## hda – DnaA regulatory inactivator Hda, Escherichia coli [P69931]

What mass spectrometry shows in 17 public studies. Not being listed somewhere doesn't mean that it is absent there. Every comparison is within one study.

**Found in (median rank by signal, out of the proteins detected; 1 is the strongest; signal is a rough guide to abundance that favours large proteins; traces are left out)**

cultured cells: rank 1300 of 2100 (13 studies, middle half 1100 to 1600)
biofilm: rank 1400 of 2400 (1 study)
cultured cells (Escherichia coli with Escherichia virus T7): rank 1700 of 2700 (1 study)

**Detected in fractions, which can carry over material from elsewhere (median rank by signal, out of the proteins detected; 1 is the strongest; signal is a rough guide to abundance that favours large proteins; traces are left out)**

cultured cells, protein aggregates: rank 600 of 2400 (1 study)

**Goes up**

5x rnpA49 amplification vs rnpA49 parent, both at 30 C — Escherichia coli K-12 MG1655 cultures — 1.5× (n=2)
stationary phase (22 h) vs exponential phase (3 h) — Escherichia coli BLR(DE3) cells grown in Luria Bertani broth — 3× (n=5)

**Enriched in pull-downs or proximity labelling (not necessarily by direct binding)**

Resc4 pull-down vs column without bait — soluble lysate of Escherichia coli on Ni-NTA columns — quantified only in Resc4 bait (n=2)